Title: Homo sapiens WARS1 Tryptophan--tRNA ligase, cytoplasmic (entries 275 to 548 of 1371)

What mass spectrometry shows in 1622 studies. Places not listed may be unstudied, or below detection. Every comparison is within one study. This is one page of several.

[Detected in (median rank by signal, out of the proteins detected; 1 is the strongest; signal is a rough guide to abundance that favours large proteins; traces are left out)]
LNCaP-abl cells: no. 300 of 1900 (1 study)
SH-SY5Y cells: no. 590 of 7100 (16 studies, middle half 440 to 810)
AML cells: no. 540 of 5800 (4 studies, 100 to 3800)
BE(2)-C cells: no. 520 of 5400 (2 studies, 490 to 560)
colon mucosa: no. 440 of 3700 (4 studies, 370 to 510)
KG-1 cells: no. 560 of 6000 (1 study)
glioblastoma tumor: no. 400 of 3100 (1 study)
HEK293T cells (Homo sapiens with Severe acute respiratory syndrome coronavirus 2): no. 520 of 5200 (1 study)
iPSC-derived midbrain progenitor cells: no. 590 of 6700 (1 study)
tonsil: no. 430 of 3600 (2 studies, 210 to 660)
EOL-1 cells: no. 550 of 5900 (1 study)
PC-3 and PC-3M cells: no. 370 of 2600 (1 study)
testicular peritubular cells: no. 370 of 2600 (2 studies, 280 to 460)
Flp-In 293 cells: no. 640 of 7700 (1 study)
iPSC-derived neurons: no. 600 of 6800 (6 studies, 510 to 1000)
type 2 skeletal muscle fibers: no. 320 of 1900 (1 study)
midbrain organoids: no. 490 of 4400 (2 studies, 340 to 640)
premotor cortex: no. 450 of 3700 (1 study)
A549-hACE2 cells (Homo sapiens with Severe acute respiratory syndrome coronavirus 2): no. 610 of 6700 (1 study)
PLB-985 cells: no. 570 of 5900 (1 study)
amygdala: no. 310 of 1700 (1 study)
bone marrow mesenchymal stem cells: no. 470 of 4000 (3 studies, 330 to 700)
SK-MEL-2 cells: no. 600 of 6600 (1 study)
OV81.2 cells: no. 630 of 7200 (1 study)
carotid artery: no. 350 of 2200 (1 study)
AGS cells: no. 550 of 5300 (3 studies, 480 to 640)
oral squamous cell carcinoma tissue: no. 310 of 1700 (1 study)
blood neutrophils: no. 470 of 3800 (9 studies, middle half 390 to 940)
pericytes (Homo sapiens with Human immunodeficiency virus 1 with Severe acute respiratory syndrome coronavirus 2): no. 610 of 6500 (1 study)
OVCAR-8 cells: no. 590 of 6000 (3 studies, 390 to 1100)
left ventricle myocardium: no. 400 of 2700 (2 studies, 240 to 560)
NCI-H1568 cells: no. 650 of 7200 (1 study)
MOLM-13 cells: no. 530 of 4800 (4 studies, 180 to 970)
stem cell-derived cardiomyocyte aggregates: no. 480 of 4000 (1 study)
bronchoalveolar lavage fluid (Homo sapiens with Severe acute respiratory syndrome coronavirus 2): no. 210 of 720 (1 study)
A549 cells: no. 600 of 6200 (32 studies, middle half 470 to 790)
brain microvascular endothelial cells: no. 560 of 5300 (3 studies, 430 to 840)
patient-derived tumoroids: no. 630 of 6600 (1 study)
induced pluripotent stem cells: no. 650 of 7000 (20 studies, middle half 510 to 810)
T47D cells: no. 510 of 4300 (8 studies, middle half 350 to 720)
U937 cells: no. 570 of 5400 (6 studies, 240 to 1200)
T-REx-293 cells: no. 660 of 7100 (2 studies, 560 to 760)
HFFF2 cells (Homo sapiens with Human betaherpesvirus 5): no. 650 of 6800 (1 study)
MOLT-16 cells: no. 450 of 3400 (1 study)
LM2 cells: no. 670 of 7400 (1 study)
adipose-derived stem cells: no. 440 of 3100 (1 study)
teratoma: no. 460 of 3400 (1 study)
pelvis bone marrow: no. 580 of 5500 (1 study)
NLF cells: no. 470 of 3600 (1 study)
SIG-M5 cells: no. 600 of 5800 (1 study)
pancreatic cancer cells: no. 620 of 6300 (3 studies, 260 to 860)
urinary bladder: no. 440 of 3100 (2 studies, 220 to 660)
RPE1 cells: no. 440 of 3000 (5 studies, 260 to 760)
prostate cancer organoids: no. 670 of 7100 (1 study)
lung adenocarcinoma: no. 550 of 4800 (2 studies, 440 to 660)
HAP1 cells: no. 660 of 7000 (11 studies, middle half 350 to 790)
cultured cancer cells: no. 720 of 8300 (1 study)
ALL-SIL cells: no. 460 of 3300 (1 study)
1BR3-hTERT cells: no. 690 of 7400 (1 study)
skin fibroblasts: no. 510 of 3900 (10 studies, middle half 390 to 840)
DU145 cells: no. 640 of 6200 (2 studies, 440 to 830)
MCF7 and T47D cells: no. 700 of 7400 (1 study)
ileum: no. 480 of 3500 (1 study)
A549-hACE2 cells: no. 660 of 6700 (1 study)
bone marrow leukemic blasts: no. 380 of 2200 (1 study)
peripheral blood mononuclear cells: no. 620 of 5900 (5 studies, 460 to 840)
Ishikawa cells: no. 590 of 5400 (2 studies)
neutrophils: no. 450 of 3100 (4 studies, 310 to 490)
paraganglioma: no. 480 of 3500 (1 study)
1321N1 cells: no. 850 of 11000 (1 study)
skin organoid epidermis: no. 690 of 7100 (1 study)
Calu-3 cells: no. 710 of 7400 (2 studies, 170 to 1200)
MDA-MB-468 cells: no. 620 of 5600 (5 studies, 270 to 1300)
heart left ventricle: no. 460 of 3100 (5 studies, 340 to 880)
H1792 cells: no. 440 of 2900 (1 study)
glomeruli: no. 330 of 1600 (3 studies, 300 to 940)
Merkel cell carcinoma xenograft tumor (Homo sapiens with Mus musculus): no. 860 of 11000 (1 study)
SCC13 cells: no. 550 of 4400 (1 study)
T2 cells: no. 570 of 4700 (1 study)
HaCaT cells: no. 400 of 2300 (10 studies, middle half 250 to 470)
osteosarcoma cells: no. 700 of 7100 (1 study)
embryonic stem cells: no. 700 of 7100 (6 studies, 470 to 1100)
A549 cells (Homo sapiens with Human adenovirus C serotype 5): no. 620 of 5600 (1 study)
ascending colon: no. 400 of 2300 (1 study)
HCCLM3 cells: no. 640 of 5800 (1 study)
urothelial cells (Homo sapiens with BK polyomavirus): no. 730 of 7500 (1 study)
HPDE cells: no. 420 of 2500 (1 study)
SW480 cells: no. 680 of 6500 (9 studies, middle half 580 to 760)
iris: no. 440 of 2800 (1 study)
cartilage chondrocytes: no. 470 of 3100 (1 study)
colon cancer cells: no. 660 of 6100 (1 study)
NCI-H1650 cells: no. 490 of 3300 (1 study)
MelJuSo cells: no. 600 of 5000 (2 studies, 520 to 680)
breast: no. 550 of 4200 (4 studies, 420 to 1100)
articular chondrocytes: no. 540 of 4000 (2 studies, 240 to 830)
pancreatic stellate cells: no. 440 of 2600 (2 studies, 390 to 480)
JSQ-3 cells: no. 480 of 3300 (1 study)
HCT116 cells: no. 610 of 5100 (34 studies, middle half 490 to 820)
SK-N-SH cells (Homo sapiens with Japanese encephalitis virus): no. 480 of 3200 (1 study)
HEK293T cells: no. 590 of 4700 (50 studies, middle half 460 to 740)
ML-2 cells: no. 650 of 5800 (1 study)
Patu-T cells: no. 450 of 2800 (1 study)
H1299 cells: no. 740 of 7300 (3 studies, 200 to 1100)
urothelial cells: no. 750 of 7500 (1 study)
TT cells: no. 780 of 8100 (1 study)
type 1 skeletal muscle fibers: no. 380 of 1900 (1 study)
aortic valve: no. 540 of 3800 (1 study)
iPS cells: no. 500 of 3400 (5 studies, 410 to 580)
renal proximal tubular epithelial cells: no. 760 of 7500 (1 study)
LM3 cells: no. 630 of 5300 (1 study)
lung airway cells: no. 340 of 1500 (1 study)
low-density neutrophils: no. 500 of 3200 (1 study)
SK-N-SH cells (Homo sapiens with West Nile virus): no. 500 of 3200 (1 study)
dermal fibroblasts: no. 640 of 5300 (10 studies, middle half 420 to 840)
iPSC-derived neuronal cells: no. 770 of 7600 (1 study)
bronchial epithelial cells: no. 540 of 3700 (3 studies, 410 to 750)
NUGC cells: no. 420 of 2200 (1 study)
colon submucosa/wall: no. 490 of 3000 (1 study)
urothelial tumor cells: no. 550 of 3700 (1 study)
renal proximal tubular epithelial cells (Homo sapiens with BK polyomavirus): no. 780 of 7500 (1 study)
KMS-34 cells: no. 620 of 4700 (1 study)
AsPC-1 cells: no. 570 of 4000 (3 studies, 460 to 600)
NB1 cells: no. 830 of 8300 (2 studies, 820 to 840)
LS174T cells: no. 630 of 4700 (2 studies, 500 to 750)
SK-OV-3 cells: no. 570 of 3900 (5 studies, 71 to 1300)
pluripotent stem cells: no. 690 of 5600 (1 study)
sonicate fluid: no. 400 of 1900 (2 studies, 390 to 400)
SK-N-SH cells (Homo sapiens with Severe acute respiratory syndrome coronavirus 2): no. 630 of 4600 (1 study)
iPSC-derived astrocytes: no. 760 of 6800 (4 studies, 400 to 1600)
memory T cells: no. 690 of 5500 (1 study)
iPSC-derived microglia: no. 640 of 4800 (4 studies, 230 to 1800)
RS4;11 cells: no. 710 of 5800 (1 study)
tear fluid: no. 480 of 2700 (6 studies, 280 to 700)
visceral adipose tissue: no. 440 of 2300 (3 studies, 340 to 580)
menstrual blood-derived mesenchymal stem cells: no. 330 of 1300 (1 study)
chronic lymphocytic leukemia cells: no. 570 of 3800 (3 studies, 170 to 640)
HFE cells: no. 380 of 1700 (1 study)
glomerulus: no. 380 of 1600 (6 studies, 160 to 770)
luminal progenitor cells: no. 710 of 5800 (1 study)
KBM-7 cells: no. 810 of 7500 (1 study)
LUHMES cells: no. 640 of 4700 (2 studies, 610 to 670)
SW620 cells: no. 660 of 5000 (6 studies, 430 to 1100)
CD8+ CAR-T cells: no. 740 of 6400 (1 study)
glioblastoma: no. 530 of 3200 (7 studies, 120 to 930)
293T cells: no. 690 of 5400 (2 studies, 500 to 870)
colon: no. 620 of 4300 (8 studies, middle half 520 to 660)
pluripotent stem cell-derived neurons: no. 600 of 4100 (1 study)
PC-3 cells: no. 720 of 5800 (10 studies, middle half 600 to 1100)
glioma stem cells: no. 790 of 7000 (3 studies, 670 to 1500)
valve interstitial cells: no. 820 of 7600 (1 study)
air-liquid interface bronchial epithelial cultures (Homo sapiens with Rhinovirus C): no. 410 of 1900 (1 study)
RMG-1 cells: no. 480 of 2500 (1 study)
nasal epithelium ALI culture: no. 620 of 4300 (1 study)
MCF-7 cells: no. 620 of 4200 (36 studies, middle half 480 to 860)
subcutaneous adipose tissue: no. 530 of 3100 (4 studies, 460 to 940)
prostate: no. 480 of 2500 (3 studies, 430 to 2200)
CD4+ T cells: no. 690 of 5200 (4 studies, 340 to 2000)
distal colon: no. 380 of 1600 (1 study)
2-cell embryo: no. 750 of 6100 (1 study)
BJ-5ta cells: no. 770 of 6400 (1 study)
HMEC-1 cells: no. 560 of 3300 (1 study)
astrocytes (Homo sapiens with Severe acute respiratory syndrome coronavirus 2): no. 720 of 5600 (1 study)
patient-derived glioblastoma cells: no. 620 of 4100 (1 study)
tumor-associated macrophages: no. 660 of 4700 (2 studies, 54 to 1300)
MDA-MB-231 cells: no. 630 of 4100 (40 studies, middle half 500 to 880)
hTERT RPE-1 cells: no. 820 of 7100 (3 studies, 730 to 1100)
SUM159PT cells: no. 730 of 5600 (6 studies, 500 to 1200)
CCRF-CEM cells: no. 590 of 3600 (1 study)
rectal cancer: no. 620 of 4000 (1 study)
thyroid: no. 430 of 1900 (3 studies, 310 to 460)
jejunal mucosa: no. 780 of 6400 (1 study)
olfactory mucosa: no. 570 of 3300 (1 study)
WaGa cells (Homo sapiens with Merkel cell polyomavirus): no. 640 of 4200 (1 study)
A-498 cells: no. 720 of 5300 (2 studies, 700 to 740)
Panc-1 cells: no. 720 of 5300 (7 studies, 470 to 1100)
Jurkat cells: no. 740 of 5600 (19 studies, middle half 660 to 1100)
SCC61 cells: no. 570 of 3300 (1 study)
HFFF2 cells: no. 810 of 6700 (1 study)
LN-229 cells: no. 530 of 2900 (1 study)
myospheres: no. 490 of 2500 (1 study)
Expi293F cells: no. 580 of 3400 (1 study)
medulloblastoma: no. 880 of 7700 (2 studies, 780 to 980)
Capan-2 cells: no. 490 of 2400 (3 studies, 400 to 620)
A431/CCKBR cells: no. 600 of 3500 (1 study)
LPS141 cells: no. 820 of 6600 (1 study)
293T cells (Homo sapiens with Severe acute respiratory syndrome coronavirus 2): no. 880 of 7600 (1 study)
sperm: no. 510 of 2600 (9 studies, middle half 330 to 890)
iPSC-derived cardiac cells: no. 840 of 6800 (1 study)
appendix: no. 450 of 2000 (1 study)
brown adipocytes: no. 560 of 3100 (1 study)
OVSAHO cells: no. 720 of 5000 (1 study)
frontal cortex: no. 600 of 3500 (6 studies, 520 to 1200)
H9 embryonic stem cells: no. 690 of 4600 (1 study)
BeWo b30 cells: no. 650 of 4000 (1 study)
peripheral blood leukemia cells: no. 770 of 5600 (3 studies, 660 to 780)
MFM223 and MDA-MB-231 cells: no. 850 of 6900 (1 study)
HSB-2 cells: no. 590 of 3300 (1 study)
thoracic aorta: no. 850 of 6800 (1 study)
CD8+ T cells: no. 500 of 2400 (4 studies, 78 to 1200)
KG-1a cells: no. 800 of 6000 (1 study)
cortical organoids: no. 720 of 4900 (4 studies, 620 to 1100)
Mono-Mac-6 cells: no. 800 of 6000 (1 study)
germinal vesicle oocytes: no. 800 of 6000 (1 study)
stratum corneum: no. 610 of 3500 (1 study)
KYSE-270 cells: no. 940 of 8300 (1 study)
22Rv1 cells: no. 740 of 5100 (9 studies, middle half 560 to 1400)
kidney cortex: no. 580 of 3100 (3 studies, 530 to 720)
pancreatic tumor stroma: no. 450 of 1900 (1 study)
VCaP cells: no. 820 of 6300 (2 studies, 730 to 910)
A431 cells: no. 810 of 6200 (4 studies, 170 to 2100)
HepAD38 cells: no. 690 of 4400 (1 study)
KARPAS-45 cells: no. 600 of 3400 (1 study)
H441 cells: no. 910 of 7600 (3 studies, 700 to 930)
dorsolateral prefrontal cortex: no. 560 of 2800 (1 study)
myotubes: no. 530 of 2500 (3 studies, 430 to 840)
VL-17A cells: no. 820 of 6100 (1 study)
vertebra bone marrow: no. 780 of 5400 (1 study)
A549 cells (Homo sapiens with Severe acute respiratory syndrome coronavirus 2): no. 670 of 4100 (4 studies, 600 to 730)
cerebral organoids: no. 800 of 5700 (8 studies, middle half 670 to 890)
SaOS-2 cells: no. 780 of 5400 (2 studies, 600 to 960)
HUVEC-CS cells: no. 820 of 5900 (1 study)
colorectal cancer organoids: no. 840 of 6200 (3 studies, 520 to 2100)
blastocyst: no. 810 of 5800 (1 study)
MUTZ-3 cells: no. 690 of 4200 (1 study)
HT-29 cells: no. 900 of 7100 (6 studies, 620 to 1300)
brainstem organoids: no. 590 of 3000 (1 study)
SNU-387 cells: no. 850 of 6300 (2 studies, 440 to 1300)
HGEK-16 gingival keratinocytes (Homo sapiens with Aggregatibacter aphrophilus): no. 620 of 3300 (1 study)
IGROV1 cells: no. 770 of 5200 (1 study)
PeTa cells: no. 660 of 3700 (1 study)
A1847 cells: no. 720 of 4400 (1 study)
uterine fluid: no. 530 of 2400 (1 study)
metastatic tumor: no. 500 of 2100 (1 study)
exocrine pancreas: no. 830 of 5800 (2 studies, 770 to 880)
SK-N-SH cells: no. 630 of 3300 (1 study)
JJN-3 cells: no. 1000 of 8400 (1 study)
KM12SM cells: no. 900 of 6700 (1 study)
HEK293T cells (Homo sapiens with Human immunodeficiency virus 1): no. 310 of 800 (1 study)
HT-1080 cells: no. 780 of 5000 (5 studies, 520 to 1200)
hippocampus: no. 710 of 4100 (4 studies, 450 to 1300)
bone marrow: no. 680 of 3800 (2 studies, 600 to 760)
skull bone marrow: no. 730 of 4300 (1 study)
neural stem cell spheroids: no. 570 of 2600 (1 study)
tumor pericytes: no. 820 of 5600 (1 study)
proximal colon: no. 440 of 1600 (1 study)
naive T cells: no. 810 of 5400 (1 study)
medulloblastoma tumor: no. 1000 of 8300 (1 study)
Kasumi-1 cells: no. 740 of 4500 (3 studies, 570 to 1100)
esophagus: no. 580 of 2800 (6 studies, 420 to 1300)
hepatic progenitor cells: no. 650 of 3400 (1 study)
pancreatic tumor epithelium: no. 630 of 3200 (1 study)
SW1463 cells: no. 1000 of 8600 (1 study)
bone marrow stromal stem cells: no. 680 of 3700 (1 study)
kidney tubulointerstitium: no. 920 of 6800 (1 study)
HEL92.1.7 cells: no. 850 of 5800 (1 study)
PL-21 cells: no. 850 of 5700 (1 study)
blood: no. 520 of 2200 (2 studies, 500 to 550)
KM12C cells: no. 920 of 6800 (1 study)
HL-60 cells: no. 760 of 4600 (6 studies, 390 to 2100)
HEK293 cells: no. 820 of 5300 (54 studies, middle half 560 to 1000)
alveoli: no. 420 of 1400 (1 study)
neural progenitor cells: no. 850 of 5700 (5 studies, 640 to 1000)
SK-N-BE(2)-C cells: no. 780 of 4700 (1 study)
left atrial appendage: no. 530 of 2200 (1 study)
U2OS cells: no. 820 of 5200 (18 studies, middle half 750 to 1100)
iPSC-derived podocytes: no. 660 of 3400 (1 study)
muscle-tendon tissue: no. 620 of 3000 (1 study)
mitral valve: no. 620 of 3000 (1 study)
oocytes: no. 500 of 1900 (1 study)
OCI-AML5 cells: no. 870 of 5900 (1 study)
TIG-3 cells: no. 930 of 6700 (1 study)
Hep3B2.1-7 cells: no. 930 of 6600 (1 study)
HCA2 fibroblasts: no. 510 of 2000 (1 study)
iPSC-derived retinal pigment epithelium: no. 1000 of 7600 (1 study)